Nrk – Nik-related protein kinase in Mus musculus

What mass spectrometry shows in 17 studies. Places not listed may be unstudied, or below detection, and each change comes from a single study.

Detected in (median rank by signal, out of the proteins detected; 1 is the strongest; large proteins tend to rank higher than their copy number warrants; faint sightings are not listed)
  spermatogonia  no. 2500 of 7300 (1 study)
  neural stem cells  no. 2000 of 3100 (1 study)
  embryonic fibroblasts  no. 3300 of 8200 (3 studies, 1400 to 4900)
  mIMCD3 cells  no. 3100 of 5500 (1 study)
  cardiac outflow tract  no. 3400 of 6200 (1 study)
  round spermatids  no. 3800 of 7000 (1 study)
  embryo  no. 3500 of 5700 (1 study)
  embryo head  no. 4000 of 7400 (1 study)
  testis  no. 4700 of 8900 (2 studies, 2600 to 6700)
  embryonic stem cells  no. 4300 of 7200 (1 study)

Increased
  2iL to serum/LIF for 7 days vs 2iL [mouse E14Tg2a embryonic stem cells]: quantified only in SL day 7 (n=3)
  24 h 2D culture of primary hepatocytes vs whole liver [primary hepatocytes isolated from liver of adult male C57BL/6NTac mice and 2D-cultured vs liver of adult male C57BL/6NTac mice]: quantified only in Cultured 24 h (n=8)
  early pachytene vs zygotene spermatocytes [sorted male germ cells from mouse testis]: 2.6× (n=3)

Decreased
  48 h vs 0 h [mouse embryonic stem cell-derived gastruloids]: quantified only in 0 h (n=3)
  72 h vs 0 h [mouse embryonic stem cell-derived gastruloids]: quantified only in 0 h (n=3)
  96 h vs 0 h [mouse embryonic stem cell-derived gastruloids]: quantified only in 0 h (n=3)
  120 h vs 0 h [mouse embryonic stem cell-derived gastruloids]: quantified only in 0 h (n=3)

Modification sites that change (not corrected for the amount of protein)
  S199 phosphorylation (Q9R0G8): long-acting glucagon analogue vs vehicle, chow diet [liver of mice]: 1.9× lower (n=4)
  S801 phosphorylation (Q9R0G8): HBSS starvation (1 h) vs fed DMEM, in ULK1-re-expressing cells [ULK1/ULK2 double knockout mouse embryonic fibroblasts]: 1.6× higher (n=5)
  S847 phosphorylation (Q9R0G8): 4OHT induction of cRAF-ErT2 (2 h) vs non-induced, both with DMSO [Erk1-knockout, Erk2-null mouse embryonic stem cells expressing analogue-sensitive Erk2 Q103A and inducible cRAF-ErT2]: 1.9× higher (n=3)
  S847 phosphorylation (Q9R0G8): 1-NM-PP1 vs DMSO pretreatment, both with 4OHT induction [Erk1-knockout, Erk2-null mouse embryonic stem cells expressing analogue-sensitive Erk2 Q103A and inducible cRAF-ErT2]: 1.9× lower (n=3)